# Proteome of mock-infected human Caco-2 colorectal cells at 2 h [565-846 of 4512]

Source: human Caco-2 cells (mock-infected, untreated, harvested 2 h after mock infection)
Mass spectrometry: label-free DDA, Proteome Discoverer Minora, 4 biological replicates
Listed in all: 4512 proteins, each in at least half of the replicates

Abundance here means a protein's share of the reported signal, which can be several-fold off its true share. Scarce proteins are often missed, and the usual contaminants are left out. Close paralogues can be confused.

NAP1L1 (Nucleosome assembly protein 1-like 1) [P55209]: 0.036%; SFXN1 (Sideroflexin-1) [Q9H9B4]: 0.036%; SF3A1 (Splicing factor 3A subunit 1) [Q15459]: 0.036%; SNRPB (Small nuclear ribonucleoprotein-associated proteins B and B') [P14678]: 0.036%; ALYREF (THO complex subunit 4) [Q86V81]: 0.036%; ANP32A (Acidic leucine-rich nuclear phosphoprotein 32 family member A) [P39687]: 0.036%; RPL38 (Large ribosomal subunit protein eL38) [P63173]: 0.036%; PLS3 (Plastin-3) [P13797]: 0.035%; DPP3 (Dipeptidyl peptidase 3) [Q9NY33]: 0.035%; DDX18 (ATP-dependent RNA helicase DDX18) [Q9NVP1]: 0.035%; LAMB1 (Laminin subunit beta-1) [P07942]: 0.035%; ACSL5 (Long-chain-fatty-acid--CoA ligase 5) [Q9ULC5]: 0.035%; MSH2 (DNA mismatch repair protein Msh2) [P43246]: 0.035%; EEA1 (Early endosome antigen 1) [Q15075]: 0.035%; SRRT (Serrate RNA effector molecule homolog) [Q9BXP5]: 0.035%; MSH6 (DNA mismatch repair protein Msh6) [P52701]: 0.035%; ARHGDIA (Rho GDP-dissociation inhibitor 1) [P52565]: 0.035%; GLOD4 (Glyoxalase domain-containing protein 4) [Q9HC38]: 0.035%; ACP1 (Low molecular weight phosphotyrosine protein phosphatase) [P24666]: 0.034%.
TMED10 (Transmembrane emp24 domain-containing protein 10) [P49755]: 0.034%; GLRX3 (Glutaredoxin-3) [O76003]: 0.034%; AHSA1 (Activator of 90 kDa heat shock protein ATPase homolog 1) [O95433]: 0.034%; COX4I1 (Cytochrome c oxidase subunit 4 isoform 1, mitochondrial) [P13073]: 0.034%; PAK1IP1 (p21-activated protein kinase-interacting protein 1) [Q9NWT1]: 0.034%; TECR (Very-long-chain enoyl-CoA reductase) [Q9NZ01]: 0.034%; PSMD12 (26S proteasome non-ATPase regulatory subunit 12) [O00232]: 0.034%; EPB41L1 (Band 4.1-like protein 1) [Q9H4G0]: 0.034%; STAU1 (Double-stranded RNA-binding protein Staufen homolog 1) [O95793]: 0.034%; MYOF (Myoferlin) [Q9NZM1]: 0.034%; CDC42 (Cell division control protein 42 homolog) [P60953]: 0.034%; QPRT (Nicotinate-nucleotide pyrophosphorylase [carboxylating]) [Q15274]: 0.034%; NAA15 (N-alpha-acetyltransferase 15, NatA auxiliary subunit) [Q9BXJ9]: 0.033%; SUCLA2 (Succinate--CoA ligase [ADP-forming] subunit beta, mitochondrial) [Q9P2R7]: 0.033%; EIF3I (Eukaryotic translation initiation factor 3 subunit I) [Q13347]: 0.033%; AIFM1 (Apoptosis-inducing factor 1, mitochondrial) [O95831]: 0.033%; ELAVL1 (ELAV-like protein 1) [Q15717]: 0.033%; HINT1 (Adenosine 5'-monophosphoramidase HINT1) [P49773]: 0.033%; COX5B (Cytochrome c oxidase subunit 5B, mitochondrial) [P10606]: 0.033%.
AIMP1 (Aminoacyl tRNA synthase complex-interacting multifunctional protein 1) [Q12904]: 0.033%; ALDH6A1 (Methylmalonate-semialdehyde/malonate-semialdehyde dehydrogenase [acylating], mitochondrial) [Q02252]: 0.033%; ACO1 (Cytoplasmic aconitate hydratase) [P21399]: 0.033%; PLIN3 (Perilipin-3) [O60664]: 0.033%; STT3A (Dolichyl-diphosphooligosaccharide--protein glycosyltransferase subunit STT3A) [P46977]: 0.033%; SLC25A6 (ADP/ATP translocase 3) [P12236]: 0.033%; ACADVL (Very long-chain specific acyl-CoA dehydrogenase, mitochondrial) [P49748]: 0.033%; PPM1G (Protein phosphatase 1G) [O15355]: 0.033%; NCBP1 (Nuclear cap-binding protein subunit 1) [Q09161]: 0.032%; ETF1 (Eukaryotic peptide chain release factor subunit 1) [P62495]: 0.032%; PSMD6 (26S proteasome non-ATPase regulatory subunit 6) [Q15008]: 0.032%; NAT10 (RNA cytidine acetyltransferase) [Q9H0A0]: 0.032%; IARS2 (Isoleucine--tRNA ligase, mitochondrial) [Q9NSE4]: 0.032%; MRPL12 (Large ribosomal subunit protein bL12m) [P52815]: 0.032%; CAPZB (F-actin-capping protein subunit beta) [P47756]: 0.032%; HM13 (Signal peptide peptidase) [Q8TCT9]: 0.032%; LARP1 (La-related protein 1) [Q6PKG0]: 0.032%; DDX27 (Probable ATP-dependent RNA helicase DDX27) [Q96GQ7]: 0.032%; ABCB1 (ATP-dependent translocase ABCB1) [P08183]: 0.032%.
CHD4 (Chromodomain-helicase-DNA-binding protein 4) [Q14839]: 0.032%; CYB5B (Cytochrome b5 type B) [O43169]: 0.032%; ACTR2 (Actin-related protein 2) [P61160]: 0.032%; SLC25A13 (Electrogenic aspartate/glutamate antiporter SLC25A13, mitochondrial) [Q9UJS0]: 0.032%; MAT2A (S-adenosylmethionine synthase isoform type-2) [P31153]: 0.032%; ALDH1B1 (Aldehyde dehydrogenase X, mitochondrial) [P30837]: 0.032%; XPO5 (Exportin-5) [Q9HAV4]: 0.031%; LGALS2 (Galectin-2) [P05162]: 0.031%; GSR (Glutathione reductase, mitochondrial) [P00390]: 0.031%; COX5A (Cytochrome c oxidase subunit 5A, mitochondrial) [P20674]: 0.031%; PSPH (Phosphoserine phosphatase) [P78330]: 0.031%; KHDRBS1 (KH domain-containing, RNA-binding, signal transduction-associated protein 1) [Q07666]: 0.031%; EIF3D (Eukaryotic translation initiation factor 3 subunit D) [O15371]: 0.031%; PGAM5 (Serine/threonine-protein phosphatase PGAM5, mitochondrial) [Q96HS1]: 0.031%; ADH5 (Alcohol dehydrogenase class-3) [P11766]: 0.031%; SRSF7 (Serine/arginine-rich splicing factor 7) [Q16629]: 0.031%; UMPS (Uridine 5'-monophosphate synthase) [P11172]: 0.031%; UBE2L3 (Ubiquitin-conjugating enzyme E2 L3) [P68036]: 0.031%; SHMT1 (Serine hydroxymethyltransferase, cytosolic) [P34896]: 0.031%.
LAD1 (Ladinin-1) [O00515]: 0.031%; NSFL1C (NSFL1 cofactor p47) [Q9UNZ2]: 0.031%; PAK2 (Serine/threonine-protein kinase PAK 2) [Q13177]: 0.031%; HNRNPUL1 (Heterogeneous nuclear ribonucleoprotein U-like protein 1) [Q9BUJ2]: 0.031%; CTPS1 (CTP synthase 1) [P17812]: 0.03%; POLDIP2 (Polymerase delta-interacting protein 2) [Q9Y2S7]: 0.03%; PSMD4 (26S proteasome non-ATPase regulatory subunit 4) [P55036]: 0.03%; TPT1 (Translationally-controlled tumor protein) [P13693]: 0.03%; PSME3 (Proteasome activator complex subunit 3) [P61289]: 0.03%; CKAP4 (Cytoskeleton-associated protein 4) [Q07065]: 0.03%; HNRNPUL2 (Heterogeneous nuclear ribonucleoprotein U-like protein 2) [Q1KMD3]: 0.03%; ANXA1 (Annexin A1) [P04083]: 0.03%; RPS15 (Small ribosomal subunit protein uS19) [P62841]: 0.03%; CAPN1 (Calpain-1 catalytic subunit) [P07384]: 0.03%; TCERG1 (Transcription elongation regulator 1) [O14776]: 0.03%; CDH1 (Cadherin-1) [P12830]: 0.03%; PCBD1 (Pterin-4-alpha-carbinolamine dehydratase) [P61457]: 0.03%; VDAC3 (Non-selective voltage-gated ion channel VDAC3) [Q9Y277]: 0.029%; G6PD (Glucose-6-phosphate 1-dehydrogenase) [P11413]: 0.029%.
RPS28 (Small ribosomal subunit protein eS28) [P62857]: 0.029%; SNU13 (NHP2-like protein 1) [P55769]: 0.029%; AGPS (Alkyldihydroxyacetonephosphate synthase, peroxisomal) [O00116]: 0.029%; CCAR2 (Cell cycle and apoptosis regulator protein 2) [Q8N163]: 0.029%; ANXA7 (Annexin A7) [P20073]: 0.029%; EIF2A (Eukaryotic translation initiation factor 2A) [Q9BY44]: 0.029%; CBR1 (Carbonyl reductase [NADPH] 1) [P16152]: 0.029%; ESYT1 (Extended synaptotagmin-1) [Q9BSJ8]: 0.029%; RCC2 (Protein RCC2) [Q9P258]: 0.029%; CKAP5 (Cytoskeleton-associated protein 5) [Q14008]: 0.029%; MYO1C (Unconventional myosin-Ic) [O00159]: 0.029%; KIF5B (Kinesin-1 heavy chain) [P33176]: 0.029%; GRPEL1 (GrpE protein homolog 1, mitochondrial) [Q9HAV7]: 0.029%; PREP (Prolyl endopeptidase) [P48147]: 0.029%; SEPTIN2 (Septin-2) [Q15019]: 0.029%; MCCC2 (Methylcrotonoyl-CoA carboxylase beta chain, mitochondrial) [Q9HCC0]: 0.029%; PSMD5 (26S proteasome non-ATPase regulatory subunit 5) [Q16401]: 0.028%; NUP93 (Nuclear pore complex protein Nup93) [Q8N1F7]: 0.028%; VPS29 (Vacuolar protein sorting-associated protein 29) [Q9UBQ0]: 0.028%.
GLG1 (Golgi apparatus protein 1) [Q92896]: 0.028%; LETM1 (Mitochondrial proton/calcium exchanger protein) [O95202]: 0.028%; MYBBP1A (Myb-binding protein 1A) [Q9BQG0]: 0.028%; PGRMC1 (Membrane-associated progesterone receptor component 1) [O00264]: 0.028%; SNX2 (Sorting nexin-2) [O60749]: 0.028%; CSNK2A1 (Casein kinase II subunit alpha) [P68400]: 0.028%; SPATS2L (SPATS2-like protein) [Q9NUQ6]: 0.028%; AK4 (Adenylate kinase 4, mitochondrial) [P27144]: 0.028%; RPS24 (Small ribosomal subunit protein eS24) [P62847]: 0.028%; RRM2 (Ribonucleoside-diphosphate reductase subunit M2) [P31350]: 0.028%; TRMT10C (tRNA methyltransferase 10 homolog C) [Q7L0Y3]: 0.028%; PFKL (ATP-dependent 6-phosphofructokinase, liver type) [P17858]: 0.028%; SNRPD1 (Small nuclear ribonucleoprotein Sm D1) [P62314]: 0.028%; SSBP1 (Single-stranded DNA-binding protein, mitochondrial) [Q04837]: 0.028%; OPA1 (Dynamin-like GTPase OPA1, mitochondrial) [O60313]: 0.028%; TPP2 (Tripeptidyl-peptidase 2) [P29144]: 0.028%; BLVRB (Flavin reductase (NADPH)) [P30043]: 0.028%; DKC1 (H/ACA ribonucleoprotein complex subunit DKC1) [O60832]: 0.028%; PTPN1 (Tyrosine-protein phosphatase non-receptor type 1) [P18031]: 0.027%.
ACACA (Acetyl-CoA carboxylase 1) [Q13085]: 0.027%; SUGT1 (Protein SGT1 homolog) [Q9Y2Z0]: 0.027%; CDV3 (Protein CDV3 homolog) [Q9UKY7]: 0.027%; U2AF2 (Splicing factor U2AF 65 kDa subunit) [P26368]: 0.027%; APEH (Acylamino-acid-releasing enzyme) [P13798]: 0.027%; AIMP2 (Aminoacyl tRNA synthase complex-interacting multifunctional protein 2) [Q13155]: 0.027%; ATP6V1B2 (V-type proton ATPase subunit B, brain isoform) [P21281]: 0.027%; SLC25A1 (Tricarboxylate transport protein, mitochondrial) [P53007]: 0.027%; GEMIN5 (Gem-associated protein 5) [Q8TEQ6]: 0.027%; CBX3 (Chromobox protein homolog 3) [Q13185]: 0.027%; NDUFS1 (NADH-ubiquinone oxidoreductase 75 kDa subunit, mitochondrial) [P28331]: 0.027%; RTRAF (RNA transcription, translation and transport factor protein) [Q9Y224]: 0.027%; RRP12 (RRP12-like protein) [Q5JTH9]: 0.027%; HNRNPDL (Heterogeneous nuclear ribonucleoprotein D-like) [O14979]: 0.027%; RAE1 (mRNA export factor RAE1) [P78406]: 0.027%; SNRNP70 (U1 small nuclear ribonucleoprotein 70 kDa) [P08621]: 0.027%; ABCF1 (ATP-binding cassette sub-family F member 1) [Q8NE71]: 0.027%; RPL37A (Large ribosomal subunit protein eL43) [P61513]: 0.027%; SRSF3 (Serine/arginine-rich splicing factor 3) [P84103]: 0.027%.
IGF2BP2 (Insulin-like growth factor 2 mRNA-binding protein 2) [Q9Y6M1]: 0.027%; RAB14 (Ras-related protein Rab-14) [P61106]: 0.026%; EIF4G2 (Eukaryotic translation initiation factor 4 gamma 2) [P78344]: 0.026%; SEC23A (Protein transport protein Sec23A) [Q15436]: 0.026%; YWHAH (14-3-3 protein eta) [Q04917]: 0.026%; BCAP31 (B-cell receptor-associated protein 31) [P51572]: 0.026%; TXNDC5 (Thioredoxin domain-containing protein 5) [Q8NBS9]: 0.026%; BIN1 (Myc box-dependent-interacting protein 1) [O00499]: 0.026%; SBDS (Ribosome maturation protein SBDS) [Q9Y3A5]: 0.026%; SOD2 (Superoxide dismutase [Mn], mitochondrial) [P04179]: 0.026%; NUP98 (Nuclear pore complex protein Nup98-Nup96) [P52948]: 0.026%; SPR (Sepiapterin reductase) [P35270]: 0.026%; SERPINB1 (Leukocyte elastase inhibitor) [P30740]: 0.026%; COTL1 (Coactosin-like protein) [Q14019]: 0.026%; HUWE1 (E3 ubiquitin-protein ligase HUWE1) [Q7Z6Z7]: 0.026%; CRYZ (Quinone oxidoreductase) [Q08257]: 0.026%; PSMA2 (Proteasome subunit alpha type-2) [P25787]: 0.026%; TUBA1C (Tubulin alpha-1C chain) [Q9BQE3]: 0.025%; PICALM (Phosphatidylinositol-binding clathrin assembly protein) [Q13492]: 0.025%.
SMARCA5 (SWI/SNF-related matrix-associated actin-dependent regulator of chromatin subfamily A member 5) [O60264]: 0.025%; RBM39 (RNA-binding protein 39) [Q14498]: 0.025%; DNAJA1 (DnaJ homolog subfamily A member 1) [P31689]: 0.025%; DSTN (Destrin) [P60981]: 0.025%; TOMM40 (Mitochondrial import receptor subunit TOM40 homolog) [O96008]: 0.025%; TNPO1 (Transportin-1) [Q92973]: 0.025%; PFKM (ATP-dependent 6-phosphofructokinase, muscle type) [P08237]: 0.025%; PYCR1 (Pyrroline-5-carboxylate reductase 1, mitochondrial) [P32322]: 0.025%; POLR2B (DNA-directed RNA polymerase II subunit RPB2) [P30876]: 0.025%; PSMB6 (Proteasome subunit beta type-6) [P28072]: 0.025%; RPRD1B (Regulation of nuclear pre-mRNA domain-containing protein 1B) [Q9NQG5]: 0.025%; IDH3A (Isocitrate dehydrogenase [NAD] subunit alpha, mitochondrial) [P50213]: 0.025%; CES1 (Liver carboxylesterase 1) [P23141]: 0.025%; RPS27 (Small ribosomal subunit protein eS27) [P42677]: 0.025%; PDXK (Pyridoxal kinase) [O00764]: 0.025%; EPB41L2 (Band 4.1-like protein 2) [O43491]: 0.025%; RPL36AL (Ribosomal protein eL42-like) [Q969Q0]: 0.025%; RCC1 (Regulator of chromosome condensation) [P18754]: 0.025%; PES1 (Pescadillo homolog) [O00541]: 0.025%.
EIF3H (Eukaryotic translation initiation factor 3 subunit H) [O15372]: 0.025%; NUDT21 (Cleavage and polyadenylation specificity factor subunit 5) [O43809]: 0.025%; YWHAG (14-3-3 protein gamma) [P61981]: 0.025%; TFG (Protein TFG) [Q92734]: 0.025%; DNPEP (Aspartyl aminopeptidase) [Q9ULA0]: 0.025%; STARD10 (START domain-containing protein 10) [Q9Y365]: 0.025%; SRSF6 (Serine/arginine-rich splicing factor 6) [Q13247]: 0.025%; USO1 (General vesicular transport factor p115) [O60763]: 0.025%; TTLL12 (Tubulin--tyrosine ligase-like protein 12) [Q14166]: 0.024%; GLDC (Glycine dehydrogenase (decarboxylating), mitochondrial) [P23378]: 0.024%; CNN2 (Calponin-2) [Q99439]: 0.024%; GFM1 (Elongation factor G, mitochondrial) [Q96RP9]: 0.024%; LASP1 (LIM and SH3 domain protein 1) [Q14847]: 0.024%; FAU (Ubiquitin-like FUBI-ribosomal protein eS30 fusion protein) [P62861]: 0.024%; PACSIN2 (Protein kinase C and casein kinase substrate in neurons protein 2) [Q9UNF0]: 0.024%; PPME1 (Protein phosphatase methylesterase 1) [Q9Y570]: 0.024%; MRE11 (Double-strand break repair protein MRE11) [P49959]: 0.024%; DRG1 (Developmentally-regulated GTP-binding protein 1) [Q9Y295]: 0.024%; MTCH2 (Mitochondrial carrier homolog 2) [Q9Y6C9]: 0.024%.
VAPB (Vesicle-associated membrane protein-associated protein B/C) [O95292]: 0.024%; SAE1 (SUMO-activating enzyme subunit 1) [Q9UBE0]: 0.024%; ARPC1B (Actin-related protein 2/3 complex subunit 1B) [O15143]: 0.024%; THRAP3 (Thyroid hormone receptor-associated protein 3) [Q9Y2W1]: 0.024%; ACSF2 (Medium-chain acyl-CoA ligase ACSF2, mitochondrial) [Q96CM8]: 0.024%; DDT (D-dopachrome decarboxylase) [P30046]: 0.024%; DDX23 (Probable ATP-dependent RNA helicase DDX23) [Q9BUQ8]: 0.024%; PDCD11 (Protein RRP5 homolog) [Q14690]: 0.024%; TST (Thiosulfate sulfurtransferase) [Q16762]: 0.024%; XPNPEP1 (Xaa-Pro aminopeptidase 1) [Q9NQW7]: 0.024%; RNPEP (Aminopeptidase B) [Q9H4A4]: 0.024%; DARS2 (Aspartate--tRNA ligase, mitochondrial) [Q6PI48]: 0.023%; SPAG9 (C-Jun-amino-terminal kinase-interacting protein 4) [O60271]: 0.023%; EHD1 (EH domain-containing protein 1) [Q9H4M9]: 0.023%; F11R (Junctional adhesion molecule A) [Q9Y624]: 0.023%; BZW1 (eIF5-mimic protein 2) [Q7L1Q6]: 0.023%; ACIN1 (Apoptotic chromatin condensation inducer in the nucleus) [Q9UKV3]: 0.023%; NAP1L4 (Nucleosome assembly protein 1-like 4) [Q99733]: 0.023%; HCFC1 (Host cell factor 1) [P51610]: 0.023%.
ARPC4 (Actin-related protein 2/3 complex subunit 4) [P59998]: 0.023%; PDXDC1 (Pyridoxal-dependent decarboxylase domain-containing protein 1) [Q6P996]: 0.023%; NIT2 (Omega-amidase NIT2) [Q9NQR4]: 0.023%; TPX2 (Targeting protein for Xklp2) [Q9ULW0]: 0.023%; LSS (Lanosterol synthase) [P48449]: 0.023%; MAPK1 (Mitogen-activated protein kinase 1) [P28482]: 0.023%; DCTN2 (Dynactin subunit 2) [Q13561]: 0.023%; FARSA (Phenylalanine--tRNA ligase alpha subunit) [Q9Y285]: 0.023%; SARS1 (Serine--tRNA ligase, cytoplasmic) [P49591]: 0.023%; DDX39B (Spliceosome RNA helicase DDX39B) [Q13838]: 0.023%; SRRM2 (Serine/arginine repetitive matrix protein 2) [Q9UQ35]: 0.023%; BZW2 (eIF5-mimic protein 1) [Q9Y6E2]: 0.023%; HSD17B12 (Very-long-chain 3-oxoacyl-CoA reductase) [Q53GQ0]: 0.023%; SKP1 (S-phase kinase-associated protein 1) [P63208]: 0.023%; PSPC1 (Paraspeckle component 1) [Q8WXF1]: 0.023%; HEXB (Beta-hexosaminidase subunit beta) [P07686]: 0.023%; PCBP2 (Poly(rC)-binding protein 2) [Q15366]: 0.023%; SEC31A (Protein transport protein Sec31A) [O94979]: 0.023%; SRPRB (Signal recognition particle receptor subunit beta) [Q9Y5M8]: 0.023%.
TJP2 (Tight junction protein 2) [Q9UDY2]: 0.023%; MTREX (Exosome RNA helicase MTR4) [P42285]: 0.023%; API5 (Apoptosis inhibitor 5) [Q9BZZ5]: 0.022%; NAXE (NAD(P)H-hydrate epimerase) [Q8NCW5]: 0.022%; CTNNB1 (Catenin beta-1) [P35222]: 0.022%; PFAS (Phosphoribosylformylglycinamidine synthase) [O15067]: 0.022%; NNT (NAD(P) transhydrogenase, mitochondrial) [Q13423]: 0.022%; PGP (Glycerol-3-phosphate phosphatase) [A6NDG6]: 0.022%; EIF4H (Eukaryotic translation initiation factor 4H) [Q15056]: 0.022%; CPD (Carboxypeptidase D) [O75976]: 0.022%; TRIM25 (E3 ubiquitin/ISG15 ligase TRIM25) [Q14258]: 0.022%; CALM3 (Calmodulin-3) [P0DP25]: 0.022%; VAT1 (Synaptic vesicle membrane protein VAT-1 homolog) [Q99536]: 0.022%; ALDH9A1 (4-trimethylaminobutyraldehyde dehydrogenase) [P49189]: 0.022%; TUBA1A (Tubulin alpha-1A chain) [Q71U36]: 0.022%; CLINT1 (Clathrin interactor 1) [Q14677]: 0.022%; BCLAF1 (Bcl-2-associated transcription factor 1) [Q9NYF8]: 0.022%; CPOX (Oxygen-dependent coproporphyrinogen-III oxidase, mitochondrial) [P36551]: 0.022%; EDF1 (Endothelial differentiation-related factor 1) [O60869]: 0.022%.
LRRC47 (Leucine-rich repeat-containing protein 47) [Q8N1G4]: 0.022%; CNPY2 (Protein canopy homolog 2) [Q9Y2B0]: 0.022%; PDCD5 (Programmed cell death protein 5) [O14737]: 0.022%; SRP54 (Signal recognition particle subunit SRP54) [P61011]: 0.022%; DDX42 (ATP-dependent RNA helicase DDX42) [Q86XP3]: 0.022%; SARNP (SAP domain-containing ribonucleoprotein) [P82979]: 0.022%; ATXN2L (Ataxin-2-like protein) [Q8WWM7]: 0.022%; CMAS (N-acylneuraminate cytidylyltransferase) [Q8NFW8]: 0.022%; NUP155 (Nuclear pore complex protein Nup155) [O75694]: 0.022%; IVD (Isovaleryl-CoA dehydrogenase, mitochondrial) [P26440]: 0.022%; TSFM (Elongation factor Ts, mitochondrial) [P43897]: 0.022%; EHHADH (Peroxisomal bifunctional enzyme) [Q08426]: 0.022%; gatd3b (Glutamine amidotransferase-like class 1 domain-containing protein 3B, mitochondrial) [A0A0B4J2D5]: 0.022%; ACADM (Medium-chain specific acyl-CoA dehydrogenase, mitochondrial) [P11310]: 0.022%; TM9SF3 (Transmembrane 9 superfamily member 3) [Q9HD45]: 0.022%; ALDH3A2 (Aldehyde dehydrogenase family 3 member A2) [P51648]: 0.022%.